Title: LAMP2 Lysosomal associated membrane protein 2, Sus scrofa

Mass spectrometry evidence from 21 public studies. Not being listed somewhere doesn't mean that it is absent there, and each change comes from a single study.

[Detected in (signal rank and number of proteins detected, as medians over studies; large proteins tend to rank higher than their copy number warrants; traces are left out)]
- pancreatic ductal organoids — #900 of 8300 (1 study)
- blood plasma — #320 of 1000 (1 study)
- fermented sausage (Sus scrofa with Lactococcus lactis) — #510 of 1900 (1 study)
- liver — #910 of 5600 (1 study)
- stomach fundus — #620 of 2400 (1 study)
- endometrium — #950 of 5100 (1 study)
- pancreas — #1300 of 6900 (1 study)
- pituitary gland — #1400 of 6400 (1 study)
- stomach pylorus — #960 of 3000 (1 study)
- peripheral blood mononuclear cells — #1000 of 2800 (1 study)
- lung — #1300 of 4200 (2 studies, 1000 to 1600)
- anterior pituitary cells — #1600 of 6400 (1 study)
- cecum — #1300 of 3500 (1 study)
- kidney — #1200 of 3300 (1 study)
- heart left ventricle — #1300 of 3500 (1 study)
- proximal colon — #1500 of 3500 (1 study)
- lung upper lobe — #1500 of 2900 (1 study)
- granulosa cells — #1700 of 3700 (2 studies, 1100 to 2300)
- airway leukocytes — #1400 of 2400 (1 study)
- lung lower lobe — #1700 of 3200 (1 study)
- ileum — #2100 of 3300 (1 study)
- left atrium — #2700 of 5200 (1 study)
- right atrium — #3100 of 5200 (1 study)
- caudate nucleus — #3200 of 5100 (1 study)
- right ventricle — #3200 of 5000 (1 study)
- cerebral cortex — #3000 of 4600 (1 study)
- left ventricle — #3500 of 5000 (1 study)

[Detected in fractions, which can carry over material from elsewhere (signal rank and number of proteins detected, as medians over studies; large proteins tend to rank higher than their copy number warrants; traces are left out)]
- gastric parietal cells, stimulation-associated vesicles — #480 of 2400 (1 study)
- gastric parietal cells, tubulovesicles — #590 of 2400 (1 study)

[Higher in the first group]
- skeletal muscle (tibialis cranialis) of 3.5-month-old pigs; Duchenne muscular dystrophy model (DMD exon 52 deletion) vs wild type: 1.9x (n=3)